## CNAG_04776 – Homoserine dehydrogenase in Cryptococcus neoformans

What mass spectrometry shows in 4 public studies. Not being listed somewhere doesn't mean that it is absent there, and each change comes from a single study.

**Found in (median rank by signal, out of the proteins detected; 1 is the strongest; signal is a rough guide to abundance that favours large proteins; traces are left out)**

* cultured cells | #640 of 2700 (3 studies, 470 to 660)

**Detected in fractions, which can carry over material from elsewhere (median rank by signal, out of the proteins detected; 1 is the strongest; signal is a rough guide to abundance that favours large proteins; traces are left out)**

* cultured cells, cytoplasm | #230 of 820 (1 study)

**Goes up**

* DMEM at 37°C and 5% CO2 vs YPD at 30°C, wild type, in Cryptococcus neoformans KN99 cells: 1.6x (n=4)
* hypervirulent isolate UgCl422 vs reference strain KN99α, in Cryptococcus neoformans serotype A strains cultured in YPD broth: 1.7x (n=4)